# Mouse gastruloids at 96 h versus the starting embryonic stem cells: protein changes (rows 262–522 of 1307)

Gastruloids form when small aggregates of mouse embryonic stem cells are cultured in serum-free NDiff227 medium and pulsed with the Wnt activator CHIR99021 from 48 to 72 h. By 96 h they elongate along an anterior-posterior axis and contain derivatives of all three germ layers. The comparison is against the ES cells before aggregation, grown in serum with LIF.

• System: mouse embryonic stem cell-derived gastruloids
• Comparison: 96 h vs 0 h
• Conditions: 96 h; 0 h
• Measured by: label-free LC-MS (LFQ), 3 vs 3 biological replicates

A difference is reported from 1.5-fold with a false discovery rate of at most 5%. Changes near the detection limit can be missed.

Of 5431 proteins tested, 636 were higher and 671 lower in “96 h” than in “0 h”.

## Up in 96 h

| symbol | protein name | fold change | same direction in |
| --- | --- | --- | --- |
| Sh3pxd2b | SH3 and PX domain-containing protein 2B | 2.6-fold | 3/3 |
| Ptk7 | Inactive tyrosine-protein kinase 7 | 2.6-fold | 3/3 |
| Dbn1 | Drebrin | 2.6-fold | 3/3 |
| Ift22 | Intraflagellar transport protein 22 homolog | 2.6-fold | 3/3 |
| Ift74 | Intraflagellar transport protein 74 homolog | 2.6-fold | 3/3 |
| Ttc3 | E3 ubiquitin-protein ligase TTC3 | 2.6-fold | 3/3 |
| Suv39h1 | Histone-lysine N-methyltransferase SUV39H1 | 2.6-fold | 3/3 |
| Msi2 | RNA-binding protein Musashi homolog 2 | 2.5-fold | 3/3 |
| Gdpd1 | Lysophospholipase D GDPD1 | 2.5-fold | 3/3 |
| Vangl2 | Vang-like protein 2 | 2.5-fold | 3/3 |
| Asf1a | Histone chaperone ASF1A | 2.5-fold | 3/3 |
| Decr1 | 2,4-dienoyl-CoA reductase [(3E)-enoyl-CoA-producing], mitochondrial | 2.5-fold | 3/3 |
| Arpc1a | Actin-related protein 2/3 complex subunit 1A | 2.5-fold | 3/3 |
| Clcc1 | Chloride channel CLIC-like protein 1 | 2.5-fold | 3/3 |
| Hsdl1 | Inactive hydroxysteroid dehydrogenase-like protein 1 | 2.5-fold | 3/3 |
| Rbm4 | RNA-binding protein 4 | 2.5-fold | 3/3 |
| Hmgcr | 3-hydroxy-3-methylglutaryl-coenzyme A reductase | 2.5-fold | 3/3 |
| Nmral1 | NmrA-like family domain-containing protein 1 | 2.5-fold | 3/3 |
| Hnrnpd | Heterogeneous nuclear ribonucleoprotein D0 | 2.5-fold | 3/3 |
| Selenos | Selenoprotein S | 2.4-fold | 3/3 |
| Rps29 | Small ribosomal subunit protein uS14 | 2.4-fold | 3/3 |
| Gulp1 | PTB domain-containing engulfment adapter protein 1 | 2.4-fold | 3/3 |
| Rab8b | Ras-related protein Rab-8B | 2.4-fold | 3/3 |
| Cdk4 | Cyclin-dependent kinase 4 | 2.4-fold | 3/3 |
| Crmp1 | Dihydropyrimidinase-related protein 1 | 2.4-fold | 3/3 |
| Eri3 | ERI1 exoribonuclease 3 | 2.4-fold | 3/3 |
| Znf326 | DBIRD complex subunit ZNF326 | 2.4-fold | 3/3 |
| Golim4 | Golgi integral membrane protein 4 | 2.4-fold | 3/3 |
| Phpt1 | 14 kDa phosphohistidine phosphatase | 2.4-fold | 3/3 |
| Smarca1 | SWI/SNF-related matrix-associated actin-dependent regulator of chromatin subfamily A member 1 | 2.4-fold | 3/3 |
| Znf280c | Zinc finger protein 280C | 2.4-fold | 3/3 |
| H2ac20/Hist2h2aa1 | Histone H2A type 2-C | 2.4-fold | 3/3 |
| Recql | ATP-dependent DNA helicase Q1 | 2.3-fold | 3/3 |
| Mcrip1 | Mapk-regulated corepressor-interacting protein 1 | 2.3-fold | 3/3 |
| Uhrf1 | E3 ubiquitin-protein ligase UHRF1 | 2.3-fold | 3/3 |
| Ewsr1 | RNA-binding protein EWS | 2.3-fold | 3/3 |
| 2410002F23Rik | RIKEN cDNA 2410002F23 gene | 2.3-fold | 3/3 |
| Maged2 | Melanoma-associated antigen D1 | 2.3-fold | 3/3 |
| Slc39a10 | Zinc transporter ZIP10 | 2.3-fold | 3/3 |
| Igf2bp3 | Insulin-like growth factor 2 mRNA-binding protein 3 | 2.3-fold | 3/3 |
| Erlec1 | Endoplasmic reticulum lectin 1 | 2.3-fold | 3/3 |
| Cul4a | Cullin-4A | 2.3-fold | 3/3 |
| Scd2/Scd3 | Stearoyl-CoA desaturase 2 | 2.3-fold | 3/3 |
| H3c2 | Histone H3.2 | 2.3-fold | 3/3 |
| Cyp51a1 | Lanosterol 14-alpha demethylase | 2.3-fold | 3/3 |
| Marcks | Myristoylated alanine-rich C-kinase substrate | 2.2-fold | 3/3 |
| Bag2 | BAG family molecular chaperone regulator 2 | 2.2-fold | 3/3 |
| Add1 | Alpha-adducin | 2.2-fold | 3/3 |
| Nsdhl | Sterol-4-alpha-carboxylate 3-dehydrogenase, decarboxylating | 2.2-fold | 3/3 |
| Prdx4 | Peroxiredoxin-4 | 2.2-fold | 3/3 |
| Gtf2i | General transcription factor II-I | 2.2-fold | 3/3 |
| Tmem167a | Protein kish-A | 2.2-fold | 3/3 |
| Ccnl1 | Cyclin-L1 | 2.2-fold | 3/3 |
| Cadm1 | Cell adhesion molecule 1 | 2.2-fold | 3/3 |
| Tsen34 | tRNA-splicing endonuclease subunit Sen34 | 2.2-fold | 3/3 |
| Ppt1 | Palmitoyl-protein thioesterase 1 | 2.2-fold | 3/3 |
| Arid3a | AT-rich interactive domain-containing protein 3A | 2.2-fold | 3/3 |
| Rcbtb2 | RCC1 and BTB domain-containing protein 2 | 2.2-fold | 3/3 |
| Znf207 | BUB3-interacting and GLEBS motif-containing protein ZNF207 | 2.2-fold | 3/3 |
| Tnrc6c | Trinucleotide repeat-containing gene 6C protein | 2.2-fold | 3/3 |
| Pgls | 6-phosphogluconolactonase | 2.2-fold | 3/3 |
| Bin1 | Myc box-dependent-interacting protein 1 | 2.2-fold | 3/3 |
| Lin28b | Protein lin-28 homolog B | 2.2-fold | 3/3 |
| Prpf39 | Pre-mRNA-processing factor 39 | 2.2-fold | 3/3 |
| Hsd17b12 | Very-long-chain 3-oxoacyl-CoA reductase | 2.1-fold | 3/3 |
| Ccnd1 | G1/S-specific cyclin-D1 | 2.1-fold | 3/3 |
| Nfkb1 | Nuclear factor NF-kappa-B p105 subunit | 2.1-fold | 3/3 |
| H2az2/H2az1 | Histone H2A.V | 2.1-fold | 3/3 |
| Cnpy2 | Protein canopy homolog 2 | 2.1-fold | 3/3 |
| Epb41 | Protein 4.1 | 2.1-fold | 3/3 |
| Rpl37 | Large ribosomal subunit protein eL37 | 2.1-fold | 3/3 |
| Sec11a | Signal peptidase complex catalytic subunit SEC11A | 2.1-fold | 3/3 |
| Gpsm1 | G-protein-signaling modulator 1 | 2.1-fold | 3/3 |

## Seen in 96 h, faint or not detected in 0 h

| gene name | protein | replicates detected |
| --- | --- | --- |
| Foxa2 | Hepatocyte nuclear factor 3-beta | 3/3 |
| Cxxc5 | CXXC-type zinc finger protein 5 | 3/3 |
| Selenok | Selenoprotein K | 3/3 |
| Opa3 | Optic atrophy 3 protein homolog | 3/3 |
| Cept1 | Choline/ethanolaminephosphotransferase 1 | 3/3 |
| Tmem101 | Transmembrane protein 101 | 3/3 |
| Cox10 | Protoheme IX farnesyltransferase, mitochondrial | 3/3 |
| Flrt3 | Leucine-rich repeat transmembrane protein FLRT3 | 3/3 |
| Zfp36l1 | mRNA decay activator protein ZFP36L1 | 3/3 |
| Gemin8 | Gem-associated protein 8 | 3/3 |
| Msl1 | Male-specific lethal 1 homolog | 3/3 |
| Tmem47 | Transmembrane protein 47 | 3/3 |
| Gbx2/Gbx1 | Homeobox protein GBX-2 | 3/3 |
| Ror1 | Inactive tyrosine-protein kinase transmembrane receptor ROR1 | 3/3 |
| Ap3b2 | AP-3 complex subunit beta-2 | 3/3 |
| Ift81 | Intraflagellar transport protein 81 homolog | 3/3 |
| Fgf8 | Fibroblast growth factor 8 | 3/3 |
| Chd3 | Chromodomain helicase DNA binding protein 3 | 3/3 |
| Mettl9 | Protein-L-histidine N-pros-methyltransferase | 3/3 |
| Zfp37 | Zinc finger protein 37 | 3/3 |
| Zfp871 | Uncharacterized protein | 3/3 |
| Taf12 | Transcription initiation factor TFIID subunit 12 | 3/3 |
| Pja1/Pja2 | E3 ubiquitin-protein ligase Praja-1 | 3/3 |
| Rftn1 | Raftlin | 3/3 |
| Bcl7a | B-cell CLL/lymphoma 7 protein family member A | 3/3 |
| Sirt6 | NAD-dependent protein deacylase sirtuin-6 | 3/3 |
| Fbln1 | Fibulin-1 | 3/3 |
| Tmem132a | Transmembrane protein 132A | 3/3 |
| Nynrin | Protein NYNRIN | 3/3 |
| Klhl11 | Kelch-like protein 11 | 3/3 |
| Ift46 | Intraflagellar transport protein 46 homolog | 3/3 |
| Plxna2 | Plexin-A2 | 3/3 |
| Acsl6 | Long-chain-fatty-acid--CoA ligase 6 | 3/3 |
| Zfp444 | Zinc finger protein 444 | 3/3 |
| Ptgr3 | Prostaglandin reductase-3 | 3/3 |
| Sirpa | Tyrosine-protein phosphatase non-receptor type substrate 1 | 3/3 |
| Alcam | CD166 antigen | 3/3 |
| Usp42 | Ubiquitin carboxyl-terminal hydrolase 42 | 3/3 |
| Wnt8a | Protein Wnt-8a | 3/3 |
| Ift52 | Intraflagellar transport protein 52 homolog | 3/3 |
| Plpp3 | Phospholipid phosphatase 3 | 3/3 |
| Tbx6 | T-box transcription factor TBX6 | 3/3 |
| Tagln3 | Transgelin-3 | 3/3 |
| Paip2 | Polyadenylate-binding protein-interacting protein 2 | 3/3 |
| Hoxc8/Hoxb8 | Homeobox protein Hox-C8 | 3/3 |
| Mfn2 | Mitofusin-2 | 3/3 |
| Lyrm2 | LYR motif-containing protein 2 | 3/3 |
| Wnt5a | Protein Wnt-5a | 3/3 |
| Yipf6 | Protein YIPF6 | 3/3 |
| Prkag2 | 5'-AMP-activated protein kinase subunit gamma-2 | 3/3 |
| Cpne2 | Copine-2 | 3/3 |
| Rab2b | Ras-related protein Rab-2B | 3/3 |
| Fbp1 | Fructose-1,6-bisphosphatase 1 | 3/3 |
| Senp7 | Sentrin-specific protease 7 | 3/3 |
| Mid1ip1 | Mid1-interacting protein 1 | 3/3 |
| Foxb1 | Forkhead box protein B1 | 3/3 |
| Gatb | Glutamyl-tRNA(Gln) amidotransferase subunit B, mitochondrial | 3/3 |
| Znf280d | Zinc finger protein 280D | 3/3 |
| Pigx | GPI alpha-1,4-mannosyltransferase I, stabilizing subunit | 3/3 |
| Retreg2 | Reticulophagy regulator 2 | 3/3 |
| Zfp280b | Zinc finger protein 280B | 3/3 |
| Prkd1 | Serine/threonine-protein kinase D1 | 3/3 |
| Rab28 | Ras-related protein Rab-28 | 3/3 |
| Hectd4 | HECT domain E3 ubiquitin protein ligase 4 | 3/3 |
| Ammecr1l | AMMECR1-like protein | 3/3 |
| Igdcc3 | Immunoglobulin superfamily DCC subclass member 3 | 3/3 |
| Ints6l | Integrator complex subunit 6-like | 3/3 |
| Nkx1-2 | NK1 transcription factor-related protein 2 | 3/3 |
| Fahd1 | Oxaloacetate tautomerase FAHD1, mitochondrial | 3/3 |
| Tube1 | Tubulin epsilon chain | 3/3 |
| Chid1 | Chitinase domain-containing protein 1 | 3/3 |
| Cracd | Capping protein-inhibiting regulator of actin dynamics | 3/3 |
| Fgfbp3 | Fibroblast growth factor-binding protein 3 | 3/3 |

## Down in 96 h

| gene | protein name | fold change | same direction in |
| --- | --- | --- | --- |
| Slc7a3 | Cationic amino acid transporter 3 | 4-fold | 3/3 |
| Palm3 | Paralemmin-3 | 4-fold | 2/2 |
| Lasp1 | LIM and SH3 domain protein 1 | 4-fold | 3/3 |
| Ctnna2 | Catenin alpha-2 | 4-fold | 3/3 |
| Eno3 | Beta-enolase | 4-fold | 3/3 |
| Rhox5 | Homeobox protein Rhox5 | 3.9-fold | 3/3 |
| Apobec3 | DNA dC->dU-editing enzyme APOBEC-3 | 3.8-fold | 3/3 |
| Mov10 | Putative helicase MOV-10 | 3.7-fold | 3/3 |
| Ass1 | Argininosuccinate synthase | 3.7-fold | 3/3 |
| Flot1 | Flotillin-1 | 3.7-fold | 3/3 |
| Csrp1 | Cysteine and glycine-rich protein 1 | 3.6-fold | 3/3 |
| Dppa5a | Developmental pluripotency-associated protein 5A | 3.6-fold | 2/2 |
| Anxa3 | Annexin A3 | 3.6-fold | 3/3 |
| Wdtc1 | WD and tetratricopeptide repeats protein 1 | 3.6-fold | 3/3 |
| Ttc39b | Tetratricopeptide repeat protein 39B | 3.6-fold | 3/3 |
| Klhl22 | Kelch-like protein 22 | 3.6-fold | 3/3 |
| Plec | Plectin | 3.5-fold | 3/3 |
| Krt18 | Keratin, type I cytoskeletal 18 | 3.4-fold | 3/3 |
| Plekha1 | Pleckstrin homology domain-containing family A member 1 | 3.4-fold | 3/3 |
| Rbpj | Recombining binding protein suppressor of hairless | 3.4-fold | 3/3 |
| Usp26 | Ubiquitin carboxyl-terminal hydrolase 26 | 3.4-fold | 3/3 |
| Capg | Macrophage-capping protein | 3.4-fold | 3/3 |
| Rbmxl2 |  | 3.3-fold | 3/3 |
| Grpel2 | GrpE protein homolog 2, mitochondrial | 3.3-fold | 3/3 |
| Cth | Cystathionine gamma-lyase | 3.3-fold | 3/3 |
| Lrrc57 | Leucine-rich repeat-containing protein 57 | 3.3-fold | 3/3 |
| Usp28 | Ubiquitin carboxyl-terminal hydrolase 28 | 3.3-fold | 3/3 |
| Enpp3 | Ectonucleotide pyrophosphatase/phosphodiesterase family member 3 | 3.2-fold | 3/3 |
| Eif4a2 | Eukaryotic initiation factor 4A-II | 3.2-fold | 3/3 |
| Smtnl2 | Smoothelin-like protein 2 | 3.2-fold | 3/3 |
| Tet1 | Methylcytosine dioxygenase TET1 | 3.2-fold | 3/3 |
| Plekhf2 | Pleckstrin homology domain-containing family F member 2 | 3.2-fold | 3/3 |
| Tanc1 | Protein TANC1 | 3.1-fold | 3/3 |
| Dnajc21 | DnaJ homolog subfamily C member 21 | 3.1-fold | 3/3 |
| Sec61g | Protein transport protein Sec61 subunit gamma | 3.1-fold | 3/3 |
| Cgn | Cingulin | 3.1-fold | 3/3 |
| Znf106 | Zinc finger protein 106 | 3.1-fold | 3/3 |
| Coro1a | Coronin-1A | 3.1-fold | 2/2 |
| Cltb | Clathrin light chain B | 3.1-fold | 2/2 |
| Akap12 | A-kinase anchor protein 12 | 3.1-fold | 3/3 |
| Shroom2 | Protein Shroom2 | 3-fold | 3/3 |
| Gcna | Germ cell nuclear acidic protein | 3-fold | 3/3 |
| Abcb1b/Abcb1a | ATP-dependent translocase ABCB1 | 3-fold | 3/3 |
| Baz1a | Bromodomain adjacent to zinc finger domain protein 1A | 3-fold | 3/3 |
| Cbs | Cystathionine beta-synthase | 3-fold | 3/3 |
| Pls1 | Plastin-1 | 3-fold | 2/2 |
| Slc16a3 | Monocarboxylate transporter 4 | 3-fold | 3/3 |
| Pycard | Apoptosis-associated speck-like protein containing a CARD | 3-fold | 3/3 |
| Niban2 | Protein Niban 2 | 2.9-fold | 3/3 |
| Kif13b | Kinesin-like protein | 2.9-fold | 3/3 |
| Ranbp17 | Ran-binding protein 17 | 2.9-fold | 3/3 |
| Ckap2 | Cytoskeleton-associated protein 2 | 2.9-fold | 3/3 |
| Myadm | Myeloid-associated differentiation marker | 2.8-fold | 3/3 |
| Atp1b1 | Sodium/potassium-transporting ATPase subunit beta-1 | 2.8-fold | 3/3 |
| Impa2 | Inositol monophosphatase 2 | 2.8-fold | 3/3 |
| Ak4 | Adenylate kinase 4, mitochondrial | 2.8-fold | 3/3 |
| Dcaf4 | DDB1- and CUL4-associated factor 4 | 2.7-fold | 3/3 |
| Ostf1 | Osteoclast-stimulating factor 1 | 2.7-fold | 3/3 |
| Txnip | Thioredoxin-interacting protein | 2.7-fold | 3/3 |
| Piezo1 | Piezo-type mechanosensitive ion channel component 1 | 2.7-fold | 3/3 |
| Slc25a20 | Mitochondrial carnitine/acylcarnitine carrier protein | 2.7-fold | 3/3 |
| Kdm4c | Lysine-specific demethylase 4C | 2.7-fold | 3/3 |
| Hk1 | Hexokinase-1 | 2.6-fold | 3/3 |
| Lgals1 | Galectin-1 | 2.6-fold | 3/3 |
| Ska3 | SKA complex subunit 3 | 2.6-fold | 3/3 |
| Hmmr | Hyaluronan mediated motility receptor | 2.6-fold | 3/3 |
| Pdlim1 | PDZ and LIM domain protein 1 | 2.6-fold | 3/3 |
| Rrn3 | RNA polymerase I-specific transcription initiation factor RRN3 | 2.6-fold | 3/3 |
| Gng2 | Guanine nucleotide-binding protein G(I)/G(S)/G(O) subunit gamma-2 | 2.6-fold | 3/3 |
| Kif14 | Kinesin-like protein KIF14 | 2.6-fold | 3/3 |
| Pml | Protein PML | 2.6-fold | 3/3 |
| Anxa5 | Annexin A5 | 2.6-fold | 3/3 |
| Ehd1 | EH domain-containing protein 1 | 2.6-fold | 3/3 |

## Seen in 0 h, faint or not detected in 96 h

| symbol | description | replicates detected |
| --- | --- | --- |
| Gk5 | Glycerol kinase 5 | 3/3 |
| P0C913 | Overexpressed in colon carcinoma 1 protein homolog | 3/3 |
| Q5XFZ0 | UPF0711 protein C18orf21 homolog | 3/3 |
| Wee1 | Wee1-like protein kinase | 3/3 |
| Mrpl55 | Large ribosomal subunit protein mL55 | 3/3 |
| Eng | Endoglin | 3/3 |
| Atg2a | Autophagy-related protein 2 homolog A | 3/3 |
| Urah | 5-hydroxyisourate hydrolase | 3/3 |
| Ydjc | Carbohydrate deacetylase | 3/3 |
| Nmi | N-myc-interactor | 3/3 |
| Acsl5 | Long-chain-fatty-acid--CoA ligase 5 | 3/3 |
| Mtss1 | Protein MTSS 1 | 3/3 |
| Zc3h10 | Zinc finger CCCH domain-containing protein 10 | 3/3 |
| Dmrtc1c2 | DMRT-like family C1c2 | 3/3 |
| Cpt1a | Carnitine O-palmitoyltransferase 1, liver isoform | 3/3 |
| Zfp989 | Zinc finger protein 989 | 3/3 |
| Grhl2 | Grainyhead-like protein 2 homolog | 3/3 |
| Fam177a1 | Protein FAM177A1 | 3/3 |
| Gprc5a | Retinoic acid-induced protein 3 | 3/3 |
| Col4a1 | Collagen alpha-1(IV) chain | 3/3 |
| Pi4k2b | Phosphatidylinositol 4-kinase type 2-beta | 3/3 |
| Tspan9 | Tetraspanin-9 | 3/3 |
| Lrch1 | Leucine-rich repeat and calponin homology domain-containing protein 1 | 3/3 |
| Tfap2c | Transcription factor AP-2 gamma | 3/3 |
| Phf11 | PHD finger protein 11 | 3/3 |
| Tfeb | Transcription factor EB | 3/3 |
| Mef2d | Myocyte-specific enhancer factor 2D | 3/3 |
| Dtnb | Dystrobrevin beta | 3/3 |
| Zfp640 | KRAB zinc finger protein 6D | 3/3 |
| AU015836 | Mitochondrial intermembrane space import and assembly protein 40 | 3/3 |
| Gm10324 |  | 3/3 |
| Mme | Neprilysin | 3/3 |
| Taf1 | Transcription initiation factor TFIID subunit 1 | 3/3 |
| Dgke | Diacylglycerol kinase epsilon | 3/3 |
| Bspry | B box and SPRY domain-containing protein | 3/3 |
| Tap2 | Antigen peptide transporter 2 | 3/3 |
| Tap1 | Antigen peptide transporter 1 | 3/3 |
| Casp7 | Caspase-7 | 3/3 |
| Wdr47 | WD repeat-containing protein 47 | 3/3 |
| Tmcc3 | Transmembrane and coiled-coil domain protein 3 | 3/3 |
| Grtp1 | Growth hormone-regulated TBC protein 1 | 3/3 |
| Ooep | Oocyte-expressed protein homolog | 3/3 |